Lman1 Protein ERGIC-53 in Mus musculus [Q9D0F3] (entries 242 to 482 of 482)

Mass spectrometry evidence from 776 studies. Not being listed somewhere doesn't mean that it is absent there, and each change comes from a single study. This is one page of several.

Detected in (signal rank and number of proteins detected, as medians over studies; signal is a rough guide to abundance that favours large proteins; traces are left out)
- lymph node T cells: no. 1700 of 7000 (1 study)
- bone marrow inflammatory monocytes: no. 1700 of 6700 (1 study)
- 8-cell embryo: no. 1300 of 3900 (2 studies, 920 to 1700)
- back skin: no. 1300 of 3600 (1 study)
- blastocyst: no. 1400 of 4400 (3 studies, 1000 to 1800)
- neural stem cells: no. 1400 of 4000 (3 studies, 980 to 2200)
- cortical neurons: no. 1600 of 5500 (7 studies, 950 to 2500)
- lung neutrophils: no. 1400 of 4000 (2 studies, 1100 to 1600)
- muscle-tendon junction: no. 1300 of 3400 (1 study)
- neuroblastoma tumor: no. 2000 of 8200 (2 studies, 1500 to 2400)
- cerebellum: no. 1700 of 6000 (7 studies, 990 to 2900)
- primary neurons: no. 2100 of 9200 (1 study)
- spinal cord stem cell cultures: no. 1500 of 4900 (1 study)
- activated T cells: no. 1000 of 2300 (1 study)
- activated splenocytes: no. 1600 of 5000 (1 study)
- gastrocnemius muscle: no. 1200 of 3100 (6 studies, 1000 to 1800)
- small cell lung cancer cells: no. 1700 of 5700 (1 study)
- morula: no. 1500 of 4300 (2 studies, 1300 to 1700)
- hippocampal CA pyramidal cell layer: no. 1400 of 3800 (1 study)
- colon crypt stem cells: no. 900 of 1600 (1 study)
- T cells: no. 1800 of 6100 (3 studies, 1300 to 2300)
- CT26 cells: no. 1000 of 2100 (1 study)
- bone marrow pro/pre-B cells: no. 1500 of 4200 (1 study)
- saliva: no. 1200 of 2700 (1 study)
- hypothalamus: no. 1800 of 6300 (5 studies, 1700 to 2500)
- tibialis anterior muscle: no. 1000 of 2000 (3 studies, 700 to 1200)
- extensor digitorum longus muscle: no. 1400 of 3400 (2 studies, 1000 to 1700)
- skeletal muscle fibers: no. 1000 of 1800 (1 study)
- cerebral microvessels: no. 1100 of 2300 (1 study)
- pancreatic cancer organoids: no. 1700 of 5100 (1 study)
- Th2 cells: no. 2000 of 7200 (2 studies, 1500 to 2500)
- cortico-hippocampal neurons: no. 1500 of 3800 (1 study)
- spinal cord: no. 1700 of 5300 (2 studies, 1400 to 2100)
- induced regulatory T cells: no. 1500 of 3800 (1 study)
- neural retina: no. 1900 of 6200 (2 studies, 1700 to 2200)
- kidney medullary cells: no. 1600 of 4200 (1 study)
- cortical neurons (Mus musculus with West Nile virus): no. 1700 of 4800 (1 study)
- preosteoclasts: no. 1800 of 5600 (1 study)
- cortical GFP-negative cells: no. 1500 of 3900 (2 studies, 1400 to 1700)
- trachea: no. 880 of 1300 (1 study)
- RAW264.7 cells (Mus musculus with Streptococcus suis): no. 1300 of 2800 (1 study)
- kidney cortex: no. 1100 of 1800 (1 study)
- hippocampal neurons: no. 2100 of 7300 (2 studies, 1100 to 3200)
- gonadal adipose tissue: no. 2000 of 6400 (1 study)
- reticulocytes: no. 1100 of 2000 (1 study)
- activated B cells: no. 2200 of 7800 (2 studies, 1600 to 2800)
- cultured hippocampal neurons: no. 1700 of 4400 (1 study)
- dentate gyrus: no. 1600 of 3800 (2 studies, 1500 to 1700)
- metaphase II oocytes: no. 1100 of 1600 (1 study)
- LSK hematopoietic stem and progenitor cells: no. 1000 of 1500 (1 study)
- soleus muscle: no. 1800 of 4500 (6 studies, 1200 to 2300)
- kidney abscess (Mus musculus with Staphylococcus aureus): no. 1200 of 2100 (1 study)
- pre-B cells: no. 1500 of 3000 (2 studies, 1300 to 1600)
- dorsal root ganglion macrophages: no. 1100 of 1900 (1 study)
- lung adenocarcinoma cells: no. 2000 of 5500 (1 study)
- muscle: no. 1600 of 3500 (2 studies, 1100 to 2100)
- naive CD8+ T cells: no. 1900 of 4700 (2 studies, 1500 to 2200)
- thalamus: no. 2500 of 8800 (1 study)
- spleen B cells: no. 2100 of 5900 (2 studies, 2100 to 2200)
- flexor digitorum brevis muscle: no. 1100 of 1700 (1 study)
- pancreatic ductal adenocarcinoma xenograft (Homo sapiens with Mus musculus): no. 1500 of 2800 (1 study)
- preMegE bone marrow progenitors: no. 1900 of 4200 (1 study)
- rectus femoris muscle: no. 1500 of 2700 (1 study)
- alveolar macrophages: no. 1900 of 4000 (1 study)
- quadriceps muscle: no. 1700 of 3100 (3 studies, 840 to 1900)
- kidney (Mus musculus with Mouse kidney parvovirus): no. 1400 of 2100 (1 study)
- urine: no. 1400 of 2000 (1 study)
- marginal zone B cells: no. 2200 of 4900 (1 study)
- splenic marginal zone B cells: no. 2200 of 4900 (1 study)
- midbrain: no. 2300 of 5100 (1 study)
- embryonic cerebral cortex: no. 2500 of 6200 (2 studies, 2400 to 2600)
- brain: no. 2500 of 5900 (31 studies, middle half 1900 to 2800)
- cerebral cortex: no. 2600 of 6500 (10 studies, middle half 2100 to 2900)
- hippocampus: no. 2400 of 5100 (26 studies, middle half 2100 to 2800)
- naive CD4+ T cells: no. 2300 of 4500 (1 study)
- iKras PDAC cells: no. 2500 of 5100 (1 study)
- B cells: no. 2700 of 6000 (3 studies, 1300 to 3100)
- synovial fluid cells: no. 2000 of 3100 (1 study)
- prefrontal cortex: no. 2800 of 6200 (3 studies, 2700 to 3400)
- brainstem: no. 2600 of 5000 (2 studies, 1300 to 3800)
- striatum: no. 3000 of 6100 (6 studies, 2400 to 3800)
- olfactory bulb: no. 2900 of 5200 (2 studies, 2500 to 3300)
- blood myeloid cells: no. 3200 of 6000 (1 study)
- neocortex: no. 3000 of 5100 (1 study)
- frontal cortex: no. 3100 of 5400 (2 studies, 2800 to 3300)
- cortex: no. 3500 of 6700 (1 study)
- mammary xenograft tumor (Homo sapiens with Mus musculus): no. 4600 of 8100 (1 study)
- nucleus accumbens: no. 3800 of 5400 (1 study)

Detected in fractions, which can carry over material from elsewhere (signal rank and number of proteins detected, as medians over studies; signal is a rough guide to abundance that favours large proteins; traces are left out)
- lung, extracellular vesicles: no. 72 of 2600 (1 study)
- embryonic fibroblasts, membranes: no. 110 of 3700 (1 study)
- GT1-7 cells, mitochondria: no. 120 of 3400 (1 study)
- GT1-7 cells, light organelle pellet: no. 160 of 3500 (1 study)
- intestine, integral membranes: no. 120 of 1900 (1 study)
- spleen, integral membranes: no. 140 of 2200 (1 study)
- COPI vesicles: no. 71 of 560 (1 study)
- primary hepatocytes, insoluble fraction: no. 150 of 2200 (1 study)
- small intestinal epithelial cells, membranes: no. 250 of 6400 (1 study)
- placenta, extracellular vesicles: no. 120 of 1200 (1 study)
- liver, post-nuclear supernatant: no. 220 of 3800 (1 study)
- J774 macrophages, light membranes: no. 220 of 3100 (1 study)
- mesothelial cells, membranes: no. 310 of 6000 (1 study)
- embryonic stem cells, cell surface: no. 140 of 1000 (1 study)
- 8661 pancreatic cancer cells, culture medium: no. 220 of 2600 (1 study)
- adipocytes, extracellular vesicles: no. 180 of 1800 (1 study)
- bone marrow, membranes: no. 450 of 8500 (1 study)
- pancreas, soluble fraction: no. 320 of 4000 (1 study)
- liver, nuclear extract: no. 420 of 6500 (1 study)
- embryonic fibroblasts, culture medium: no. 150 of 820 (1 study)
- hepatic stellate cells, membranes: no. 340 of 3900 (1 study)
- primary myoblasts, cytoplasm: no. 350 of 3800 (1 study)
- kidney, integral membranes: no. 270 of 1700 (1 study)
- liver, cytoplasm: no. 530 of 6600 (1 study)
- lung, integral membranes: no. 320 of 2200 (1 study)
- brain, extracellular vesicles: no. 370 of 2900 (2 studies, 340 to 410)
- retina, membranes: no. 370 of 2600 (2 studies, 310 to 430)
- MC3T3-E1 cells, matrix vesicles: no. 290 of 1600 (1 study)
- brain microvessels, microvascular fragments: no. 710 of 9100 (1 study)
- dental epithelium, cytoplasm: no. 210 of 790 (1 study)
- stem cells, chromatin: no. 510 of 4300 (1 study)
- liver, membranes: no. 460 of 3500 (1 study)
- liver, mitochondria: no. 390 of 2000 (7 studies, 280 to 440)
- intestinal organoids, mitochondria: no. 460 of 2700 (1 study)
- kidney, extracted fraction: no. 440 of 2300 (1 study)
- E0771 LM2 cells, plasma membrane: no. 530 of 3300 (1 study)
- urinary bladder, integral membranes: no. 400 of 1800 (1 study)
- bone marrow-derived macrophages, phagosomes: no. 450 of 2100 (1 study)
- C2C12 cells, cytoplasm: no. 820 of 6900 (1 study)
- heart, membranes: no. 600 of 3800 (2 studies, 340 to 870)
- T-cell blasts, T-cell immunological synaptosomes: no. 570 of 3300 (1 study)
- tail tendon, soluble fraction: no. 500 of 2600 (1 study)
- prostate dorsolateral lobe, extracellular matrix: no. 350 of 1200 (1 study)
- embryonic fibroblasts, chromatin gradient fraction 4: no. 480 of 1900 (1 study)
- T-cell blasts, exosomes: no. 620 of 3100 (1 study)
- kidney, nuclear extract: no. 960 of 7200 (1 study)
- embryonic fibroblasts, chromatin gradient fraction 2: no. 530 of 1900 (1 study)
- lung, nuclear extract: no. 1100 of 7400 (1 study)
- retina outer nuclear layer, outer nuclear layer: no. 710 of 3200 (1 study)
- heart, mitochondria: no. 600 of 2000 (1 study)
- cancer-associated fibroblasts, culture medium: no. 780 of 3400 (1 study)
- retina photoreceptor segments, photoreceptor segments: no. 750 of 3000 (1 study)
- brown adipose tissue, mitochondria: no. 910 of 4300 (1 study)
- heart left ventricle, soluble fraction: no. 890 of 3800 (1 study)
- brown adipocytes, mitochondria: no. 830 of 3200 (1 study)
- gonadal white adipocytes, culture medium: no. 1200 of 6900 (1 study)
- skeletal muscle, soluble fraction: no. 830 of 3100 (1 study)
- liver, extracellular matrix: no. 820 of 2800 (1 study)
- cerebral cortex, synaptosomes: no. 1200 of 4800 (1 study)
- pluripotent stem cells, chromatin: no. 1500 of 5600 (1 study)
- hippocampus, synaptosomes: no. 1800 of 6400 (2 studies, 1400 to 2200)
- bone marrow, cytoplasm: no. 2100 of 8000 (1 study)

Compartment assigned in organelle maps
- endoplasmic reticulum and golgi apparatus: E14TG2a cells
- high-curvature endoplasmic reticulum: cortical neurons
- endoplasmic reticulum high curvature: primary neurons

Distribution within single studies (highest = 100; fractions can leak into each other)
- podocytes 100, glomerular endothelial cells 69, mesangial cells 41
- liver 100, kidney 33, brain 13
- kidney 100, lung 92, spleen 30, thymus 25
- 4-cell embryo 100, late 1-cell embryo 99, MII oocytes 98, late 2-cell embryo 92, down to blastocyst 49
- tendon 100, muscle-tendon junction 60, skeletal muscle 48
- liver 100, kidney 40, brain 22
- liver 100, stomach 73, large intestine 53, small intestine 48, down to brain 17
- dorsal root ganglion 100, paw skin 74, sciatic nerve 51, dorsal spinal cord 44
- fractions of 4T1 cells: motile vesicles 100, 2800 g pellet 75, large extracellular vesicles 20, small extracellular vesicles 15, down to blebbisomes 15

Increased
- aorta arch of adult male Ldlr-/- mice; high-fat diet vs normal chow diet: 2x (n=5)
- aorta of Ldlr-deficient mice; high-fat diet vs regular chow diet, 6 months: 2.6x (n=4)
- primary B cells from mouse lymph nodes, activated in culture; LPS + IL-4 stimulation vs naive: 3.4x (n=3)
- primary B cells from mouse lymph nodes; activated vs naive: 2x (n=3)
- CD19+ B cells sorted from lymph nodes of adult C57BL/6 mice; LPS and IL-4 (24 h) vs naive: 1.9x (n=3)
- splenic CD23+ B cells from mice, purified and stimulated in vitro; TLR9 ligand added vs none, in Rock1 knockout B cells stimulated with anti-IgM and anti-CD40: 1.3x (n=4)
- B cells purified from lymph nodes of adult C57BL/6 mice; anti-CD40 (40 h) vs naive: 1.5x (n=3)
- B cells purified from lymph nodes of adult C57BL/6 mice; anti-CD40 + IL-4 (40 h) vs naive: 2.1x (n=3)
- B cells purified from lymph nodes of adult C57BL/6 mice; anti-IgM (40 h) vs naive: 2.2x (n=3)
- B cells purified from lymph nodes of adult C57BL/6 mice; anti-IgM + anti-CD40 (40 h) vs naive: 2.1x (n=3); this study has 2 more such comparisons
- C2C12 mouse myotubes; sorafenib vs DMSO: 1.6x (n=3)
- primary CD4+ T cells from mice transduced with an empty vector; CD3/CD28 activation for 24 h vs non-stimulated, empty vector: 1.6x (n=4)
- primary CD4+ T cells from mice transduced with an empty vector; CD3/CD28 activation for 48 h vs non-stimulated, empty vector: 1.6x (n=4)
- CD8 T cells from spleen of mice; Ant2 knockout vs wild type: quantified only in Ant2 knockout (n=5)
- CD8+ T cells from wild-type mice; CD3/CD28 stimulation for 48 h vs not stimulated, Foxk1 knockout: 1.7x (n=4)
- cerebellar synaptosomes of postnatal day 14 mice; Cstb knockout vs wild type: 1.5x (n=5)
- EpCAM+ colonic epithelial cells sorted from distal colon of C57BL/6 mice; wild-type C. rodentium-attached cells (6 dpi) vs uninfected: 1.3x (n=3)
- EpCAM+ colonic epithelial cells sorted from distal colon of C57BL/6 mice; CRM12 C. rodentium-attached cells (6 dpi) vs uninfected: 1.3x (n=3)
- corpus callosum of mice; lysolecithin lesion at 7 dpi vs no injection: 1.8x (n=4)
- corpus callosum of mice; lysolecithin lesion at 14 dpi vs no injection: 1.9x (n=5)
- mouse embryonic fibroblasts and early iPSC colonies during reprogramming with Yamanaka factors; CYLD-deficient vs wild-type, day 3 of reprogramming: 1.8x (n=3)
- epididymal visceral white adipose tissue of mice; 4 weeks high-fat diet then 4 weeks chow vs 8 weeks regular chow: 2x (n=5)
- heart of young mice; cardiac-specific Cox10 knockout vs wild type: 1.4x (n=5)
- kidney of adult mice; unilateral ureteral obstruction vs sham operation: 1.7x (n=5)
- Slc33a1 knockout KPK mouse lung cancer cells; Slc33a1 knockout with empty vector vs Slc33a1 cDNA add-back: 1.6x (n=3)
- mitochondria isolated from liver of adult C3H/HeJ mice; DEN-induced tumor vs saline-treated liver: 2.4x (n=8)
- mitochondria isolated from liver of adult C3H/HeJ mice; DEN-induced tumor vs nontumor tissue of DEN-treated mice: 2.5x (n=9)
- cytoplasmic fraction of livers from 3-month-old C57BL/6 mice; hepatocyte-specific Atg7 knockout vs control: 1.7x
- matrix vesicles isolated from extracellular matrix of MC3T3-E1 mouse osteoblast cultures; day 21 vs day 7 of osteogenic differentiation: 2.8x (n=3)
- CD11b-positive microglia isolated from cerebrum of mice; APP NL-G-F knock-in vs wild type, 12 months old: 1.7x (n=3)
- oocyte-like cells (mini-oocytes) induced in culture from mouse embryonic stem cells vs fully grown oocytes collected from ovaries of mice; 4F mini-oocytes (day 21) vs in vivo fully grown oocytes: 1.6x (n=3)
- mouse prostate cancer MPC3 cells; RNF185 shRNA knockdown vs empty pLKO vector control: 1.5x (n=3)
- naive CD4+ T cells purified from spleens of mice; 24 h activation with anti-CD3/CD28 vs resting, young mice: quantified only in young activated (n=3)
- oocytes isolated from mouse ovaries; postnatal day 15 vs day 10: 1.7x (n=6)
- flow-sorted splenic CD4+ T cells from Plasmodium chabaudi-infected mice at day 6 of infection; activated (CD11a-positive) vs control (CD11a-negative) CD4+ T cells, in wild-type mice: 2.2x (n=3)
- superior mesenteric artery of 14-week-old mice; smooth muscle-specific LRP1 knockout vs wild type: 2.4x (n=4)
- 24 h urine collections from adult LRP2(fl/fl);apoE-Cre mice; proximal tubule megalin deletion vs Cre-negative control, before cardiac arrest and CPR: 3.4x (n=2)

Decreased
- secreted proteins in concentrated culture supernatant of mouse 9091 pancreatic cancer cells; trametinib plus nintedanib (3 days) vs untreated: 2.7x (n=3)
- blastocysts from C57BL/6J female x PWK/PhJ male mice, cultured in vitro from 8-cell embryos vs full-grown oocytes of C57BL/6J female mice; blastocyst vs full-grown oocyte: 1.6x (n=2)
- membrane fraction of bone marrow cells from INR leukemic mice co-cultured with bone marrow endothelial cells; Compound 27 Elovl1 inhibitor (7 days) vs vehicle: 1.6x (n=3)
- decellularized extracellular matrix of colon from mice; DSS colitis day 10 vs healthy: 2.9x (n=5)
- liver of mice; long-acting glucagon analogue vs vehicle, chow diet: 1.5x (n=4)
- quiescent primary lung fibroblasts from mice, grown to confluence in culture; 32 °C vs 37 °C, both in 350 mOsm/l medium: 1.4x (n=2)
- phagosomes isolated from RAW264.7 mouse macrophages; IFN-γ activation vs resting: 1.8x (n=3)
- back skin of mice; old vs young: 1.8x (n=4)

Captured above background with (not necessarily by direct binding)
- immunoprecipitates from brain hemispheres of newborn (P0) mice; anti-MYT1L pull-down vs IgG control, in heterozygous Myt1l mutant mice: 5x (n=3)
- streptavidin pull-downs of biotinylated proteins from BV-2 mouse microglia expressing TurboID alone vs streptavidin pull-downs of biotinylated proteins from untransduced BV-2 mouse microglia; TurboID-expressing cells vs untransduced cells, both with biotin and PBS: quantified only in TurboID PBS (n=3)
- TurboID streptavidin pull-downs from mouse embryonic fibroblast cells; TurboID pull-down vs general negative control: 2.7x (n=5)

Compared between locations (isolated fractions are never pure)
- extracellular vesicles from mouse 4T1 breast cancer cells; MoVes vs small EVs: 7.7x higher (n=3)
- extracellular vesicles from mouse 4T1 breast cancer cells; MoVes vs large EVs: 4.3x higher (n=3)
- Mus musculus; brain capillary fraction vs whole brain lysate: 4.8x higher (n=4)
- Mus musculus; isolated brain endothelial cells vs full brain tissue: 7x higher (n=4)
- Mus musculus; secretory progenitors and deep crypt secretory cells vs stem cells: 3.6x higher (n=3)
- Mus musculus; tuft cells vs secretory progenitors and deep crypt secretory cells: 3.9x lower (n=3)
- Mus musculus; distal vs proximal colon epithelium: 1.6x lower (n=4)
- Mus musculus; dorsal spinal cord vs dorsal root ganglia: 2.2x lower (n=6)
- Mus musculus; kidney vs brain: 2.5x higher (n=2)
- Mus musculus; kidney vs brain: 1.7x higher (n=2)
- Mus musculus nuclear extract; kidney vs liver, ZT4: 2.5x lower (n=3)
- Mus musculus nuclear extract; kidney vs liver, ZT7: 3.4x lower (n=3)
- Mus musculus nuclear extract; kidney vs liver, ZT10: 3x lower (n=3)
- Mus musculus; liver vs brain: 7.8x higher (n=2)
- Mus musculus liver; pericentric heterochromatin vs whole nuclei, liver: quantified only in liver nuclei (n=3)
- Mus musculus; liver vs brain: 4.4x higher (n=2)
- Mus musculus membranes; lung vs liver: 3.4x lower (n=3)
- Mus musculus nuclear extract; lung vs liver, ZT7: 2.8x lower (n=3)
- Mus musculus nuclear extract; lung vs liver, ZT10: 3.3x lower (n=3)
- Mus musculus; mesangial cells vs endothelial cells: 1.7x lower (n=5)
- Mus musculus; pDC vs cDC2: 1.9x higher (n=4)
- Mus musculus; preCFU-E vs preMegE, both wild type: 1.9x higher (n=3)
- Mus musculus T-cell blasts; TIS vs parental cell lysate: 1.9x lower (n=3)
- Mus musculus T-cell blasts; exosomes vs parental cell lysate: 3.5x higher (n=3)
- Mus musculus T-cell blasts; TIS vs parental cell lysate: 5x higher (n=3)
- soleus muscle of mice, dissected into parts; tendon vs central muscle: 2.2x higher (n=4)

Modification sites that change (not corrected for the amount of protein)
- S333 phosphorylation (Q9D0F3): liver of mice; long-acting glucagon analogue vs vehicle, chow diet: 2.8x higher (n=4)
- S393 O-GalNAc glycosylation (Q9D0F3): submandibular gland of six-month-old female mice; Galnt3 knockout vs wild type: 19x lower (n=2)
- S393 O-GalNAc glycosylation (Q9D0F3): submandibular gland of six-month-old male mice; Galnt3 knockout vs wild type: 11x lower (n=2)
- T385 O-GalNAc glycosylation (Q9D0F3): submandibular gland of six-month-old female mice; Galnt3 knockout vs wild type: 190x lower (n=2)
- T385 O-GalNAc glycosylation (Q9D0F3): submandibular gland of six-month-old male mice; Galnt3 knockout vs wild type: 2.6x lower (n=2)